Oryza sativa 40S ribosomal protein S24 (Os01g0723200)

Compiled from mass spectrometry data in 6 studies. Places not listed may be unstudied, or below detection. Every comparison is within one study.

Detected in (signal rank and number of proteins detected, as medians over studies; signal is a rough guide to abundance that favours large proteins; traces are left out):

- cultured cells | rank 490 of 1900 (1 study)
- shoot (Oryza sativa with Rhizoctonia solani) | rank 760 of 4300 (1 study)
- shoot | rank 890 of 4300 (1 study)
- seedling | rank 900 of 4200 (1 study)
- seed | rank 2300 of 6000 (1 study)
- leaf | rank 3500 of 6800 (2 studies, 1800 to 5200)

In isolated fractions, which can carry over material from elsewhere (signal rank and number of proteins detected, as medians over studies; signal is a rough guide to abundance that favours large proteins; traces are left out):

- shoot, extracellular vesicles | rank 270 of 3900 (1 study)
- shoot, extracellular vesicles (Oryza sativa with Rhizoctonia solani) | rank 380 of 3300 (1 study)

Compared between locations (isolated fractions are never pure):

- seed vs leaf [Oryza sativa]: 23× higher (n=3)